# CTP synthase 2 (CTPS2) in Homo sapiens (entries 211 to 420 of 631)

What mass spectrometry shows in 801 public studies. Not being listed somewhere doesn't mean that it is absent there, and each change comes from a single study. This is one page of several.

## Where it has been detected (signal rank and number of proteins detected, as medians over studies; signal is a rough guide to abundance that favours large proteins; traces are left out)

lung — rank 2600 of 7300 (4 studies, 2200 to 3200)
HMy2.C1R cells — rank 2600 of 7700 (1 study)
CaOV3 cells — rank 2100 of 5000 (1 study)
enteroids — rank 2400 of 6300 (1 study)
A549 cells — rank 2400 of 6500 (23 studies, middle half 2000 to 2800)
TT cells — rank 2700 of 8100 (1 study)
HaCaT cells — rank 2500 of 7100 (4 studies, 1700 to 2900)
fibroblasts (Homo sapiens with human cytomegalovirus) — rank 2500 of 6600 (1 study)
blood outgrowth endothelial cells — rank 2800 of 8300 (1 study)
cardiac organoids — rank 2200 of 5200 (2 studies, 1700 to 2800)
lung tumor — rank 2500 of 6600 (3 studies, 1400 to 4700)
A549-hACE2 cells (Homo sapiens with Severe acute respiratory syndrome coronavirus 2) — rank 2500 of 6700 (1 study)
HUVEC — rank 2700 of 7500 (4 studies, 1400 to 3000)
OCI cells — rank 1600 of 2900 (1 study)
hTERT RPE-1 cells — rank 2700 of 7800 (2 studies, 2600 to 2800)
A549-hACE2 cells — rank 2500 of 6700 (1 study)
sperm — rank 2200 of 5000 (5 studies, 640 to 3000)
A673 cells — rank 2400 of 5900 (2 studies, 2300 to 2500)
IMR-90 cells — rank 2700 of 7500 (1 study)
medulloblastoma tumor — rank 2800 of 8300 (1 study)
MEL202 R625G-DEG cells — rank 2800 of 7900 (1 study)
liver endothelial cells — rank 2900 of 8400 (1 study)
peripheral blood mononuclear cells — rank 2500 of 6300 (3 studies, 1400 to 3500)
giant cell tumor of bone cells — rank 2600 of 7000 (1 study)
adrenal gland — rank 2600 of 6900 (2 studies, 2500 to 2700)
thoracic aorta — rank 2600 of 6800 (1 study)
monocyte-derived macrophages — rank 2500 of 6300 (2 studies, 1500 to 3500)
Burkitt lymphoma tumor — rank 2200 of 4900 (1 study)
frontal lobe — rank 1700 of 3000 (1 study)
hepatocyte-like cells — rank 1800 of 3300 (1 study)
WaGa cells (Homo sapiens with Merkel cell polyomavirus) — rank 2000 of 4200 (1 study)
HL-60 cells — rank 2300 of 5400 (3 studies, 2200 to 3400)
frontal cortex — rank 2400 of 5500 (2 studies, 2300 to 2400)
hepatic progenitor cells — rank 1900 of 3400 (1 study)
organotypic epidermis — rank 2600 of 6700 (1 study)
PC-3 cells — rank 2500 of 6000 (8 studies, middle half 2300 to 2900)
A549-ACE2 cells — rank 2400 of 5700 (3 studies, 1300 to 3300)
differentiated neural progenitor cells — rank 2500 of 5900 (1 study)
bronchial epithelial cells (Homo sapiens with Severe acute respiratory syndrome coronavirus 2) — rank 2300 of 5400 (1 study)
CHME3 cells — rank 2000 of 3800 (1 study)
lung adenocarcinoma cells — rank 2700 of 7100 (2 studies, 1800 to 3600)
MDA-MB-468 cells — rank 2500 of 6200 (4 studies, 760 to 4200)
brain endothelial cells — rank 3000 of 8500 (1 study)
neuroblastoma cells — rank 1700 of 2700 (2 studies, 1000 to 2300)
kidney organoids — rank 2000 of 3800 (2 studies, 1900 to 2100)
limbal epithelial stem cells — rank 2100 of 4100 (1 study)
RKO cells — rank 2600 of 6500 (6 studies, 1400 to 3300)
Ramos cells — rank 2200 of 4500 (5 studies, 1200 to 2200)
SK-N-BE(2) cells (Homo sapiens with Human alphaherpesvirus 3) — rank 2400 of 5600 (1 study)
lung endothelial cells — rank 3000 of 8500 (1 study)
HEK293T cells (Homo sapiens with Severe acute respiratory syndrome coronavirus 2) — rank 2300 of 5200 (1 study)
exocrine pancreas — rank 2500 of 5800 (2 studies, 2300 to 2700)
leukemic stem/progenitor cells — rank 2900 of 7800 (1 study)
peripheral blood leukocytes — rank 2100 of 4100 (1 study)
skin — rank 2400 of 5300 (2 studies, 1900 to 2800)
aortic endothelial cells — rank 3000 of 8600 (1 study)
renal proximal tubular epithelial cells — rank 2800 of 7500 (1 study)
ARPE-19 cells — rank 2600 of 6600 (2 studies, 1900 to 3400)
glioblastoma tumor — rank 1800 of 3100 (1 study)
blood platelets — rank 1900 of 3200 (3 studies, 1200 to 2000)
endometrium — rank 2100 of 4000 (1 study)
A549-ACE2 cells (Homo sapiens with Severe acute respiratory syndrome coronavirus 2) — rank 2500 of 5700 (3 studies, 1100 to 3200)
HaCaT cells (Homo sapiens with Human alphaherpesvirus 1) — rank 2500 of 5800 (1 study)
KYSE-270 cells — rank 3000 of 8300 (1 study)
bronchial epithelial cells (Homo sapiens with Severe acute respiratory syndrome-related coronavirus) — rank 2500 of 5400 (1 study)
LOUCY cells — rank 2000 of 3600 (1 study)
Caco-2 cells (Homo sapiens with Severe acute respiratory syndrome coronavirus 2) — rank 2400 of 5100 (4 studies, 1800 to 3400)
anterior lens capsule — rank 2500 of 5500 (1 study)
kidney endothelial cells — rank 3100 of 8500 (1 study)
PeTa cells — rank 2000 of 3700 (1 study)
metastatic pancreatic ductal adenocarcinoma tumor — rank 2800 of 7000 (1 study)
MDA-MB-231 cells — rank 2500 of 5800 (14 studies, middle half 2100 to 3400)
SaOS-2 cells — rank 2800 of 7000 (1 study)
brain — rank 2400 of 5100 (3 studies, 1500 to 2500)
UPMD2 cells — rank 1900 of 3200 (1 study)
renal proximal tubular epithelial cells (Homo sapiens with BK polyomavirus) — rank 2900 of 7500 (1 study)
osteoblasts — rank 2900 of 7100 (1 study)
HMC3 cells — rank 3100 of 8200 (1 study)
HEK293 Flp-In cells — rank 3100 of 8400 (1 study)
OVCAR-3 cells — rank 3200 of 8700 (2 studies, 2000 to 4400)
colon organoids — rank 2500 of 5400 (2 studies, 1800 to 3200)
LS174T cells — rank 2600 of 6000 (1 study)
blastocyst — rank 2600 of 5800 (1 study)
cardiac endothelial cells — rank 3100 of 8400 (1 study)
liver — rank 2500 of 5100 (9 studies, middle half 2300 to 2600)
KBM-7 cells — rank 3000 of 7500 (1 study)
SUM159PT cells — rank 2700 of 6000 (4 studies, 1300 to 3200)
iPSC-derived macrophages — rank 2500 of 5300 (3 studies, 2400 to 4700)
293T cells — rank 2500 of 5400 (2 studies, 1700 to 3300)
diffuse intrinsic pontine glioma cells — rank 1800 of 2600 (1 study)
endothelial colony forming cells — rank 3200 of 8300 (1 study)
skeletal muscle fibers — rank 1800 of 2800 (2 studies, 1600 to 2100)
bronchial epithelial cells — rank 2400 of 4600 (2 studies, 2300 to 2400)
cerebellum — rank 2000 of 3300 (2 studies, 1600 to 2400)
SW1990 cells — rank 2900 of 7000 (1 study)
kidney — rank 2600 of 5400 (2 studies, 2500 to 2700)
AML cells — rank 2600 of 5700 (3 studies, 2000 to 3000)
synovial membrane — rank 2900 of 7000 (1 study)
OV231 cells — rank 3000 of 7200 (1 study)
HCT116 cells — rank 2900 of 6700 (19 studies, middle half 2600 to 3500)
induced hepatocytes — rank 2700 of 5900 (1 study)
neutrophils — rank 2500 of 5000 (1 study)
nasal epithelium ALI culture (Homo sapiens with Severe acute respiratory syndrome coronavirus 2) — rank 2300 of 4300 (1 study)
olfactory bulb — rank 2000 of 3300 (1 study)
skin organoid epidermis — rank 3000 of 7100 (1 study)
Ewing sarcoma cells — rank 3000 of 7300 (1 study)
nasal epithelium ALI culture — rank 2300 of 4300 (1 study)
THP-1 cells — rank 2800 of 6100 (9 studies, middle half 2100 to 3000)
HepAD38 cells — rank 2400 of 4400 (1 study)
Flp-In 293 cells — rank 3100 of 7700 (1 study)
gingival fibroblasts (Homo sapiens with Human alphaherpesvirus 1) — rank 2600 of 5200 (1 study)
HFFF-TERT fibroblasts — rank 3000 of 6900 (2 studies, 2900 to 3000)
KGN cells — rank 2400 of 4600 (2 studies, 1900 to 3000)
blood neutrophils — rank 2300 of 4100 (5 studies, 1700 to 2700)
WM239A cells — rank 3100 of 7200 (1 study)
RS4;11 cells — rank 2800 of 5800 (1 study)
Kasumi-1 cells — rank 2600 of 5000 (2 studies, 1900 to 3300)
pancreatic islets — rank 2800 of 5800 (2 studies, 2000 to 3600)
urothelial cells — rank 3200 of 7500 (1 study)
SCC13 cells — rank 2400 of 4400 (1 study)
MEG-01 cells — rank 3100 of 7300 (2 studies, 2700 to 3600)
keratinocytes — rank 2500 of 4600 (2 studies, 1600 to 3300)
2-cell embryo — rank 2900 of 6100 (1 study)
melanoma — rank 3100 of 7400 (2 studies, 2800 to 3500)
HFFF-TERT fibroblasts (Homo sapiens with Vaccinia virus) — rank 3100 of 6900 (2 studies, 3000 to 3100)
HCT-15 cells — rank 2700 of 5400 (1 study)
urothelial cells (Homo sapiens with BK polyomavirus) — rank 3200 of 7500 (1 study)
entorhinal cortex — rank 2600 of 4800 (1 study)
H4 neuroglioma cells — rank 2200 of 3500 (1 study)
low-grade serous ovarian carcinoma cell lines — rank 2700 of 5500 (1 study)
cancer-associated fibroblasts — rank 3000 of 6700 (2 studies, 2300 to 3800)
carotid atherosclerotic plaque — rank 2500 of 4400 (1 study)
brain microvascular endothelial cells — rank 2700 of 5100 (4 studies, 2500 to 3700)
cancer cell lines — rank 3100 of 6900 (2 studies, 1300 to 4900)
Capan-2 cells — rank 2600 of 4900 (1 study)
Calu-3 cells — rank 3200 of 7400 (2 studies, 2200 to 4300)
exocrine pancreas parenchyma — rank 2900 of 5900 (1 study)
tumor pericytes — rank 2800 of 5600 (1 study)
A-498 cells — rank 3200 of 7400 (1 study)
NCI-H2030 cells — rank 2800 of 5600 (2 studies, 2500 to 3100)
pancreatic neuroendocrine neoplasm — rank 3100 of 7000 (1 study)
SU.86.86 cells — rank 3400 of 7900 (1 study)
CA1 region of hippocampus — rank 2800 of 5300 (1 study)
OKF6/TERT1 cells — rank 2400 of 4100 (1 study)
LX-2 cells — rank 3200 of 7300 (2 studies, 3100 to 3400)
dermal fibroblasts — rank 2900 of 5800 (5 studies, 1600 to 3200)
HBEC3-KT cells — rank 2600 of 4600 (1 study)
293T cells (Homo sapiens with Severe acute respiratory syndrome coronavirus 2) — rank 3300 of 7600 (1 study)
LGG275 astrocytoma cells — rank 2800 of 5300 (1 study)
SKOV3-IP1 cells — rank 3000 of 6300 (1 study)
colon — rank 2600 of 4600 (4 studies, 2400 to 2800)
kidney tubulointerstitium — rank 3200 of 6800 (1 study)
U-87 MG cells — rank 3400 of 7900 (2 studies, 3000 to 3800)
OE33 cells — rank 2800 of 5500 (1 study)
bone marrow plasma cells — rank 3000 of 5900 (1 study)
A431 cells — rank 3400 of 7900 (3 studies, 2900 to 4000)
Caki-2 cells — rank 2200 of 3300 (1 study)
paraganglioma — rank 2300 of 3500 (1 study)
DAOY cells — rank 3000 of 5900 (2 studies, 1900 to 4000)
left ventricle — rank 3100 of 6200 (3 studies, 2200 to 3800)
esophagus — rank 3000 of 5900 (2 studies, 2600 to 3400)
A375 cells — rank 3000 of 6000 (12 studies, middle half 2500 to 3300)
peripheral blood leukemia cells — rank 3000 of 5700 (2 studies, 2800 to 3100)
temporal artery — rank 2500 of 4200 (1 study)
SK-MEL-147 cells — rank 3500 of 8000 (1 study)
germinal vesicle oocytes — rank 3000 of 6000 (1 study)
bone marrow mesenchymal stem cells — rank 3300 of 7100 (1 study)
thyroid gland — rank 2500 of 4100 (2 studies, 2400 to 2700)
HPAC cells — rank 3100 of 6100 (1 study)
coronary artery endothelial cells — rank 2700 of 4800 (2 studies, 2300 to 3200)
jejunal enteroids — rank 3300 of 6700 (1 study)
aortic smooth muscle cells — rank 2900 of 5300 (1 study)
liver spheroids — rank 3100 of 5900 (1 study)
Huh7 cells (Homo sapiens with Severe acute respiratory syndrome coronavirus 2) — rank 3100 of 5900 (2 studies, 2400 to 3700)
OCI-AML3 cells — rank 2600 of 4300 (1 study)
myotubes — rank 2800 of 4800 (1 study)
epidermis of skin equivalent — rank 2400 of 3700 (1 study)
AGS cells — rank 2900 of 5300 (3 studies, 1800 to 3200)
gastric cancer cell lines — rank 3500 of 7500 (1 study)
parietal cortex — rank 2500 of 3700 (1 study)
synovial fibroblasts — rank 3100 of 6000 (1 study)
substantia nigra — rank 2900 of 5000 (2 studies, 2600 to 3200)
pleura — rank 3000 of 5500 (1 study)
colon goblet cells — rank 3300 of 6800 (1 study)
SK-N-BE(2)-C cells — rank 2800 of 4700 (1 study)
occipital artery — rank 2600 of 4200 (1 study)
jejunal enterocytes — rank 3200 of 6200 (1 study)
pancreatic stroma — rank 3000 of 5300 (1 study)
EA.hy926 cells — rank 3600 of 7900 (2 studies, 3100 to 4200)
jejunal mucosa — rank 3300 of 6400 (1 study)
cultured adipocytes — rank 3200 of 6000 (1 study)
EGI-1 cells — rank 3100 of 5800 (1 study)
tumor — rank 3300 of 6200 (1 study)
NCI-H929 cells — rank 3800 of 8500 (1 study)
MD55A3 cells — rank 3600 of 7700 (1 study)
left atrium — rank 3000 of 5300 (1 study)
SK-N-SH cells (Homo sapiens with Severe acute respiratory syndrome coronavirus 2) — rank 2800 of 4600 (1 study)
Merkel cell carcinoma xenograft tumor (Homo sapiens with Mus musculus) — rank 4300 of 11000 (1 study)
SET-2 cells — rank 3200 of 5900 (1 study)
T-REx-293 cells — rank 3500 of 7100 (2 studies, 3500 to 3600)
MRC-5 cells — rank 3200 of 5900 (1 study)
NCI-H1975 cells — rank 3700 of 7900 (1 study)
A549-ACE2 cells (Homo sapiens with Severe acute respiratory syndrome-related coronavirus) — rank 3200 of 5700 (1 study)
K029A cells — rank 3400 of 6600 (1 study)
hippocampus — rank 3000 of 5000 (2 studies, 2800 to 3200)
primary hepatocytes — rank 3100 of 5400 (2 studies, 2900 to 3400)
mesangial cells — rank 3500 of 6800 (1 study)
OECM-1 cells — rank 3500 of 6700 (1 study)
GP2d cells — rank 3400 of 6200 (1 study)
PEO1 cells — rank 3400 of 6300 (1 study)